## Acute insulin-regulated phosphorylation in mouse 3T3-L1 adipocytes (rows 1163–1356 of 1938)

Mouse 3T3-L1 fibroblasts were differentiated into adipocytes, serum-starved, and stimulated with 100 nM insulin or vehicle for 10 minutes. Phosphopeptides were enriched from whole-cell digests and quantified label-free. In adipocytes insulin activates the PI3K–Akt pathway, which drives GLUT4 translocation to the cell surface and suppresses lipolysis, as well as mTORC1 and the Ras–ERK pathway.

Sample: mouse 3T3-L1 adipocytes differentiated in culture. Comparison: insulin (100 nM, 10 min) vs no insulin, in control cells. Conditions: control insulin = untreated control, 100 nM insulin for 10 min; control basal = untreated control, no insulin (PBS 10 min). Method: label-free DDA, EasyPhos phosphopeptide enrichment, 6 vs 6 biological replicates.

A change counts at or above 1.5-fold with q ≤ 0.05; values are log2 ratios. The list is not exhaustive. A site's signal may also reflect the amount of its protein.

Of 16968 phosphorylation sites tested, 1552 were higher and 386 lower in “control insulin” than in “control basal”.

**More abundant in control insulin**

| gene | residue | protein id | protein name | log2 ratio | consistent replicates |
| --- | --- | --- | --- | --- | --- |
| Gatad2b | S335 | Q8VHR5 | Transcriptional repressor p66-beta | +2.1 | 6/6 |
| Cabin1 | T2121 | G3X8Q1 | Calcineurin-binding protein cabin-1 | +2.1 | 6/6 |
| Cbx5 | S93 | Q61686 | Chromobox protein homolog 5 | +2.1 | 6/6 |
| Rps6ka1 | S369 | P18653 | Ribosomal protein S6 kinase alpha-1 | +2.1 | 6/6 |
| Ahctf1 | S1928 | Q8CJF7 | Protein ELYS | +2.1 | 6/6 |
| Nek9 | S839 | Q8K1R7 | Serine/threonine-protein kinase Nek9 | +2.1 | 3/3 |
| Tjp2 | Y1143 and/or S1151 | Q9Z0U1 | Tight junction protein 2 | +2.1 | 4/4 |
| Dnaja1 | S83 | P63037 | DnaJ homolog subfamily A member 1 | +2.0 | 6/6 |
| Cgnl1 | S252 | Q6AW69 | Cingulin-like protein 1 | +2.0 | 6/6 |
| Arhgap29 | S920 | Q8CGF1 | Rho GTPase-activating protein 29 | +2.0 | 6/6 |
| Polr2a | T1854 | P08775 | DNA-directed RNA polymerase II subunit RPB1 | +2.0 | 5/5 |
| Map3k1 | S150 and/or S155 | P53349 | Mitogen-activated protein kinase kinase kinase 1 | +2.0 | 6/6 |
| Ddi2 | S128 | A2ADY9 | Protein DDI1 homolog 2 | +2.0 | 6/6 |
| Rpp30 | S251 | O88796 | Ribonuclease P protein subunit p30 | +2.0 | 6/6 |
| Rnf113a1 | S6 | Q8R3P8 | Ring finger protein 113A1 | +2.0 | 5/5 |
| Ubxn1 | S187 | Q922Y1 | UBX domain-containing protein 1 | +2.0 | 6/6 |
| Mknk2 | S74 | Q8CDB0 | MAP kinase-interacting serine/threonine-protein kinase 2 | +2.0 | 6/6 |
| Prr14 | S135 | Q7TPN9 | Proline-rich protein 14 | +2.0 | 6/6 |
| Eif4enif1 | S373 | Q9EST3 | Eukaryotic translation initiation factor 4E transporter | +2.0 | 6/6 |
| Lpin1 | S923 | Q91ZP3 | Phosphatidate phosphatase LPIN1 | +2.0 | 6/6 |
| Tmcc3 | S235 | Q8R310 | Transmembrane and coiled-coil domain protein 3 | +2.0 | 6/6 |
| Ano8 | S665 | Q6PB70 | Anoctamin-8 | +2.0 | 6/6 |
| Zfp619 | S313 | G3X9T2 | Zinc finger protein 619 | +2.0 | 6/6 |
| Cic | S1514 | Q924A2 | Protein capicua homolog | +2.0 | 5/5 |
| Ubxn7 | S258 | Q6P5G6 | UBX domain-containing protein 7 | +2.0 | 3/3 |
| Nhsl2 | S800 | B1AXH1 | NHS-like protein 2 | +2.0 | 6/6 |
| Ndrg2 | S350 | Q9QYG0 | Protein NDRG2 | +2.0 | 6/6 |
| Fam53a | T185 | E9PV82 | Protein FAM53A | +2.0 | 4/4 |
| Morc2a | S737 and/or S741 | Q69ZX6 | ATPase MORC2A | +2.0 | 6/6 |
| Tsc2 | S939 | Q61037 | Tuberin | +2.0 | 6/6 |
| Senp7 | S13 | Q8BUH8 | Sentrin-specific protease 7 | +2.0 | 5/5 |
| Pdcd11 | S1468 | Q6NS46 | Protein RRP5 homolog | +2.0 | 6/6 |
| Tns1 | Y1058 | E9Q0S6 | Tensin-1 | +2.0 | 6/6 |
| Larp1 | S743 | Q6ZQ58 | La-related protein 1 | +2.0 | 6/6 |
| Map1a | S1008 | Q9QYR6 | Microtubule-associated protein 1A | +2.0 | 6/6 |
| Gab2 | S142 | Q9Z1S8 | GRB2-associated-binding protein 2 | +2.0 | 2/2 |
| Dync1i2 | S81 | O88487 | Cytoplasmic dynein 1 intermediate chain 2 | +2.0 | 6/6 |
| Zfp36l2 | S127 | P23949 | mRNA decay activator protein ZFP36L2 | +2.0 | 6/6 |
| Rlim | S163 | Q9WTV7 | E3 ubiquitin-protein ligase RLIM | +2.0 | 6/6 |
| Jmjd1c | S520 | Q69ZK6 | Probable JmjC domain-containing histone demethylation protein 2C | +2.0 | 6/6 |
| Kif21a | S857 | Q9QXL2 | Kinesin-like protein KIF21A | +2.0 | 3/3 |
| Eif4ebp1 | T81 | Q60876 | Eukaryotic translation initiation factor 4E-binding protein 1 | +2.0 | 6/6 |
| Nfatc3 | T343 | P97305 | Nuclear factor of activated T-cells, cytoplasmic 3 | +2.0 | 5/5 |
| Ptpn4 | S403 | Q9WU22 | Tyrosine-protein phosphatase non-receptor type 4 | +2.0 | 6/6 |
| Stx12 | S139 | Q9ER00 | Syntaxin-12 | +2.0 | 6/6 |
| Stmn1 | S25 | P54227 | Stathmin | +2.0 | 6/6 |
| Stat3 | S727 | P42227 | Signal transducer and activator of transcription 3 | +2.0 | 6/6 |
| C2cd5 | S284 | Q7TPS5 | C2 domain-containing protein 5 | +2.0 | 6/6 |
| C2cd5 | T285 | Q7TPS5 | C2 domain-containing protein 5 | +2.0 | 6/6 |
| Usp32 | S1361 | F8VPZ3 | Ubiquitin carboxyl-terminal hydrolase 32 | +2.0 | 6/6 |
| Ehd2 | S484 | Q8BH64 | EH domain-containing protein 2 | +2.0 | 6/6 |
| Nopchap1 | S66 | Q9CX66 | NOP protein chaperone 1 | +2.0 | 6/6 |
| Erbin | S1171 | Q80TH2 | Erbin | +1.9 | 6/6 |
| Irs1 | S522 | P35569 | Insulin receptor substrate 1 | +1.9 | 6/6 |
| Rps6ka5 | Y358 | Q8C050 | Ribosomal protein S6 kinase alpha-5 | +1.9 | 5/5 |
| Irs2 | S385 | P81122 | Insulin receptor substrate 2 | +1.9 | 6/6 |
| Rreb1 | S175 | Q3UH06 | Ras-responsive element-binding protein 1 | +1.9 | 6/6 |
| Rin2 | S495 | Q9D684 | Ras and Rab interactor 2 | +1.9 | 6/6 |
| Abi1 | S231 | Q8CBW3 | Abl interactor 1 | +1.9 | 6/6 |
| Sowahc | S391 | Q8C0J6 | Ankyrin repeat domain-containing protein SOWAHC | +1.9 | 6/6 |
| Ahnak | S178 | E9Q616 | AHNAK nucleoprotein | +1.9 | 6/6 |
| Fam13a | S322 | Q8BGI4 | Protein FAM13A | +1.9 | 6/6 |
| Ubxn1 | S200 | Q922Y1 | UBX domain-containing protein 1 | +1.9 | 6/6 |
| Cebpb | T188 | P28033 | CCAAT/enhancer-binding protein beta | +1.9 | 5/5 |
| Usp5 | S783 | P56399 | Ubiquitin carboxyl-terminal hydrolase 5 | +1.9 | 6/6 |
| Irs1 | S526 | P35569 | Insulin receptor substrate 1 | +1.9 | 6/6 |
| Mindy2 | S7 | Q6PDI6 | Ubiquitin carboxyl-terminal hydrolase MINDY-2 | +1.9 | 6/6 |
| Pxn | S83 | Q8VI36 | Paxillin | +1.9 | 6/6 |
| Hdac6 | S21 | Q9Z2V5 | Protein deacetylase HDAC6 | +1.9 | 5/5 |
| Pwwp2b | S210 | E9Q9M8 | PWWP domain-containing protein 2B | +1.9 | 6/6 |
| Nolc1 | S625 | E9Q5C9 | Nucleolar and coiled-body phosphoprotein 1 | +1.9 | 6/6 |
| Adat1 | S191 | Q9JHI2 | tRNA-specific adenosine deaminase 1 | +1.9 | 6/6 |
| Tns2 | S1003 | Q8CGB6 | Tensin-2 | +1.9 | 6/6 |
| Ccdc88a | S1417 | Q5SNZ0 | Girdin | +1.9 | 6/6 |
| Bod1l | S656 | E9Q6J5 | Biorientation of chromosomes in cell division protein 1-like 1 | +1.9 | 6/6 |
| Prkaa1 | S360 | Q5EG47 | 5'-AMP-activated protein kinase catalytic subunit alpha-1 | +1.9 | 4/4 |
| Ndrg3 | S333 | Q9QYF9 | Protein NDRG3 | +1.9 | 6/6 |
| Sipa1l2 | S1461 | Q80TE4 | Signal-induced proliferation-associated 1-like protein 2 | +1.9 | 6/6 |
| Slc46a1 | S458 | Q6PEM8 | Proton-coupled folate transporter | +1.9 | 6/6 |
| Map1a | S2209 | Q9QYR6 | Microtubule-associated protein 1A | +1.9 | 6/6 |
| Rps6 | T241 | P62754 | Small ribosomal subunit protein eS6 | +1.9 | 6/6 |
| Epb41l1 | T475 | Q9Z2H5 | Band 4.1-like protein 1 | +1.9 | 6/6 |
| Tex264 | S243 | E9Q137 | Testis-expressed protein 264 homolog | +1.9 | 6/6 |
| Rad23b | S160 | P54728 | UV excision repair protein RAD23 homolog B | +1.9 | 4/4 |
| Znf318 | S557 | Q99PP2 | Zinc finger protein 318 | +1.9 | 6/6 |
| Slx9 | S38 | P58468 | Ribosome biogenesis protein SLX9 homolog | +1.9 | 6/6 |
| Cmtm4 | T192 | Q8CJ61 | CKLF-like MARVEL transmembrane domain-containing protein 4 | +1.9 | 3/3 |
| Matr3 | S195 | Q8K310 | Matrin-3 | +1.9 | 6/6 |
| Sh3bp1 | S632 | P55194 | SH3 domain-binding protein 1 | +1.9 | 6/6 |
| Vamp3 | S48 | P63024 | Vesicle-associated membrane protein 3 | +1.9 | 6/6 |
| Ndrg3 | S331 | Q9QYF9 | Protein NDRG3 | +1.9 | 6/6 |
| Leng1 | S59 | Q9DB98 | Leukocyte receptor cluster member 1 homolog | +1.9 | 6/6 |
| Cobll1 | S521 | Q3UMF0 | Cordon-bleu protein-like 1 | +1.9 | 6/6 |
| Taf9 | S149 | Q8VI33 | Transcription initiation factor TFIID subunit 9 | +1.9 | 6/6 |
| Otud7b | S680 | B2RUR8 | OTU domain-containing protein 7B | +1.9 | 6/6 |
| Irs1 | T525 | P35569 | Insulin receptor substrate 1 | +1.9 | 2/2 |
| Irf3 | S171 | P70671 | Interferon regulatory factor 3 | +1.9 | 6/6 |
| Rad23b | T159 | P54728 | UV excision repair protein RAD23 homolog B | +1.8 | 4/4 |
| Golga5 | S155 | Q9QYE6 | Golgin subfamily A member 5 | +1.8 | 5/6 |
| Pxn | Y88 | Q8VI36 | Paxillin | +1.8 | 2/2 |
| Crk | S125 | Q64010 | Adapter molecule crk | +1.8 | 6/6 |
| Ralgapa2 | S486 | A3KGS3 | Ral GTPase-activating protein subunit alpha-2 | +1.8 | 6/6 |
| Znrf2 | S18 | Q71FD5 | E3 ubiquitin-protein ligase ZNRF2 | +1.8 | 6/6 |
| Mocs2 | S23 | Q9Z223 | Molybdopterin synthase catalytic subunit | +1.8 | 6/6 |
| Tjp1 | Y898 | P39447 | Tight junction protein 1 | +1.8 | 3/3 |
| Add1 | S12 | Q9QYC0 | Alpha-adducin | +1.8 | 6/6 |
| Reps1 | S708 | O54916 | RalBP1-associated Eps domain-containing protein 1 | +1.8 | 6/6 |
| Epb41l1 | S544 | Q9Z2H5 | Band 4.1-like protein 1 | +1.8 | 6/6 |
| Pde4d | S113 | Q01063 | 3',5'-cyclic-AMP phosphodiesterase 4D | +1.8 | 6/6 |
| Nop56 | S554 | Q9D6Z1 | Nucleolar protein 56 | +1.8 | 6/6 |
| Tent4b | S50 | Q68ED3 | Terminal nucleotidyltransferase 4B | +1.8 | 3/3 |
| Cmtr1 | S27 | Q9DBC3 | Cap-specific mRNA (nucleoside-2'-O-)-methyltransferase 1 | +1.8 | 5/6 |
| Zc3hav1 | S350 | Q3UPF5 | Zinc finger CCCH-type antiviral protein 1 | +1.8 | 5/5 |
| Map1a | T504 | Q9QYR6 | Microtubule-associated protein 1A | +1.8 | 6/6 |
| Eml3 | S199 | Q8VC03 | Echinoderm microtubule-associated protein-like 3 | +1.8 | 6/6 |
| Cic | S1338 | Q924A2 | Protein capicua homolog | +1.8 | 6/6 |
| Igf1r | Y1168 | Q60751 | Insulin-like growth factor 1 receptor | +1.8 | 3/3 |
| Raph1 | T1168 | F2Z3U3 | Ras association (RalGDS/AF-6) and pleckstrin homology domains 1 | +1.8 | 5/5 |
| Atg2a | S1246 | Q6P4T0 | Autophagy-related protein 2 homolog A | +1.8 | 5/5 |
| Senp7 | S12 | Q8BUH8 | Sentrin-specific protease 7 | +1.8 | 6/6 |
| Pdzd8 | S973 | B9EJ80 | PDZ domain-containing protein 8 | +1.8 | 6/6 |
| Rad23b | T155 | P54728 | UV excision repair protein RAD23 homolog B | +1.8 | 6/6 |
| Nudc | T99 | O35685 | Nuclear migration protein nudC | +1.8 | 6/6 |
| Raph1 | S1169 | F2Z3U3 | Ras association (RalGDS/AF-6) and pleckstrin homology domains 1 | +1.8 | 6/6 |
| Irs2 | T1140 | P81122 | Insulin receptor substrate 2 | +1.8 | 6/6 |
| Baiap2 | T341 | Q8BKX1 | BAR/IMD domain-containing adapter protein 2 | +1.8 | 4/4 |
| Palld | S901 | Q9ET54 | Palladin | +1.8 | 6/6 |
| Abl2 | S822 | Q4JIM5 | Tyrosine-protein kinase ABL2 | +1.8 | 6/6 |
| Foxp4 | S296 | Q9DBY0 | Forkhead box protein P4 | +1.8 | 6/6 |
| Tns1 | S1081 | E9Q0S6 | Tensin-1 | +1.8 | 3/3 |
| Mlxipl | S378 | Q99MZ3 | Carbohydrate-responsive element-binding protein | +1.8 | 4/4 |
| Itsn1 | S315 | Q9Z0R4 | Intersectin-1 | +1.8 | 6/6 |
| Tns1 | T1420 | E9Q0S6 | Tensin-1 | +1.8 | 6/6 |
| Arhgap29 | S1148 | Q8CGF1 | Rho GTPase-activating protein 29 | +1.8 | 3/3 |
| Ahnak2 | S346 | Q3URZ6 | AHNAK nucleoprotein 2 | +1.8 | 6/6 |
| Dlc1 | S406 | Q9R0Z9 | Rho GTPase-activating protein 7 | +1.8 | 6/6 |
| Ahctf1 | S1931 | Q8CJF7 | Protein ELYS | +1.8 | 6/6 |
| Fam53a | S180 | E9PV82 | Protein FAM53A | +1.8 | 6/6 |
| Pdzd8 | S968 | B9EJ80 | PDZ domain-containing protein 8 | +1.8 | 6/6 |
| Prag1 | S131 | Q571I4 | Inactive tyrosine-protein kinase PRAG1 | +1.8 | 6/6 |
| Vps26b | T325 | Q8C0E2 | Vacuolar protein sorting-associated protein 26B | +1.8 | 6/6 |
| Trak1 | S782 | Q6PD31 | Trafficking kinesin-binding protein 1 | +1.8 | 6/6 |
| Sh3pxd2a | S546 | O89032 | SH3 and PX domain-containing protein 2A | +1.7 | 6/6 |
| Mtmr6 | S585 | Q8VE11 | Phosphatidylinositol-3,5-bisphosphate 3-phosphatase MTMR6 | +1.7 | 6/6 |
| C2cd5 | S295 | Q7TPS5 | C2 domain-containing protein 5 | +1.7 | 5/5 |
| Fam117a | S354 | Q7TNF9 | Protein FAM117A | +1.7 | 6/6 |
| Rreb1 | S42 | Q3UH06 | Ras-responsive element-binding protein 1 | +1.7 | 6/6 |
| Rtkn | S520 | Q8C6B2 | Rhotekin | +1.7 | 6/6 |
| Irs1 | S265 | P35569 | Insulin receptor substrate 1 | +1.7 | 6/6 |
| Mtor | S2478 | Q9JLN9 | Serine/threonine-protein kinase mTOR | +1.7 | 6/6 |
| Trappc12 | S338 | Q8K2L8 | Trafficking protein particle complex subunit 12 | +1.7 | 6/6 |
| Nelfe | S51 | P19426 | Negative elongation factor E | +1.7 | 6/6 |
| Eif4ebp2 | S65 | P70445 | Eukaryotic translation initiation factor 4E-binding protein 2 | +1.7 | 6/6 |
| Cav1 | Y14 | P49817 | Caveolin-1 | +1.7 | 6/6 |
| Cep170b | S1166 | Q80U49 | Centrosomal protein of 170 kDa protein B | +1.7 | 6/6 |
| Amotl2 | S736 | Q8K371 | Angiomotin-like protein 2 | +1.7 | 4/4 |
| Wdr91 | S257 | Q7TMQ7 | WD repeat-containing protein 91 | +1.7 | 6/6 |
| Gripap1 | S616 | Q8VD04 | GRIP1-associated protein 1 | +1.7 | 6/6 |
| Snta1 | S194 | Q61234 | Alpha-1-syntrophin | +1.7 | 6/6 |
| Map2k1 | Y316 | P31938 | Dual specificity mitogen-activated protein kinase kinase 1 | +1.7 | 6/6 |
| Mtor | S2481 | Q9JLN9 | Serine/threonine-protein kinase mTOR | +1.7 | 6/6 |
| Cbx5 | S92 | Q61686 | Chromobox protein homolog 5 | +1.7 | 2/2 |
| Wiz | S1370 | O88286 | Protein Wiz | +1.7 | 4/4 |
| Pik3c2a | S261 | Q61194 | Phosphatidylinositol 4-phosphate 3-kinase C2 domain-containing subunit alpha | +1.7 | 6/6 |
| Bnip3l | S94 | Q9Z2F7 | BCL2/adenovirus E1B 19 kDa protein-interacting protein 3-like | +1.7 | 6/6 |
| Pdap1 | S176 | Q3UHX2 | 28 kDa heat- and acid-stable phosphoprotein | +1.7 | 6/6 |
| Champ1 | S532 | Q8K327 | Chromosome alignment-maintaining phosphoprotein 1 | +1.7 | 6/6 |
| Rhbdf2 | S357 | Q80WQ6 | Inactive rhomboid protein 2 | +1.7 | 5/5 |
| Ulk1 | S477 and/or S479 | O70405 | Serine/threonine-protein kinase ULK1 | +1.7 | 6/6 |
| Atg2b | S1741 | Q80XK6 | Autophagy-related protein 2 homolog B | +1.7 | 6/6 |
| Supt3 | S325 | Q8BVY4 | SPT3, SAGA and STAGA complex component | +1.7 | 5/5 |
| Mideas | S456 | E9Q2I4 | Mitotic deacetylase associated SANT domain protein | +1.7 | 6/6 |
| Asap1 | S858 | Q9QWY8 | Arf-GAP with SH3 domain, ANK repeat and PH domain-containing protein 1 | +1.7 | 6/6 |
| Gpbp1 | S381 | Q6NXH3 | Vasculin | +1.7 | 4/4 |
| Tp53bp1 | S368 | P70399 | TP53-binding protein 1 | +1.7 | 6/6 |
| Jpt1 | S140 | P97825 | Jupiter microtubule associated homolog 1 | +1.7 | 3/3 |
| Rbbp6 | S1625 | P97868 | E3 ubiquitin-protein ligase RBBP6 | +1.7 | 6/6 |
| Pi4k2a | S9 | Q2TBE6 | Phosphatidylinositol 4-kinase type 2-alpha | +1.7 | 6/6 |
| Tent4b | S545 | Q68ED3 | Terminal nucleotidyltransferase 4B | +1.7 | 5/5 |
| Pbrm1 | S39 | Q8BSQ9 | Protein polybromo-1 | +1.7 | 6/6 |
| Nifk | S270 | Q91VE6 | MKI67 FHA domain-interacting nucleolar phosphoprotein | +1.7 | 6/6 |
| Dnajc2 | S49 | P54103 | DnaJ homolog subfamily C member 2 | +1.7 | 6/6 |
| Ttyh2 | S519 | Q3TH73 | Protein tweety homolog 2 | +1.7 | 6/6 |
| Asap1 | S854 | Q9QWY8 | Arf-GAP with SH3 domain, ANK repeat and PH domain-containing protein 1 | +1.7 | 6/6 |
| Reps1 | S536 | O54916 | RalBP1-associated Eps domain-containing protein 1 | +1.7 | 6/6 |
| Mid1ip1 | T66 | Q9CQ20 | Mid1-interacting protein 1 | +1.7 | 5/5 |
| Fchsd2 | Y659 | Q3USJ8 | F-BAR and double SH3 domains protein 2 | +1.7 | 6/6 |
| Dock5 | S1832 | B2RY04 | Dedicator of cytokinesis protein 5 | +1.7 | 6/6 |
| Plekhg3 | S1291 | Q4VAC9 | Pleckstrin homology domain-containing family G member 3 | +1.7 | 6/6 |
| Samd4b | S271 | Q80XS6 | Protein Smaug homolog 2 | +1.6 | 6/6 |
| Map1a | S2212 | Q9QYR6 | Microtubule-associated protein 1A | +1.6 | 6/6 |
| Bcas3 | S869 | Q8CCN5 | BCAS3 microtubule associated cell migration factor | +1.6 | 5/5 |
| Dync1li1 | S516 | Q8R1Q8 | Cytoplasmic dynein 1 light intermediate chain 1 | +1.6 | 6/6 |
| Larp1b | S164 | F6U5V1 | La ribonucleoprotein 1B | +1.6 | 3/3 |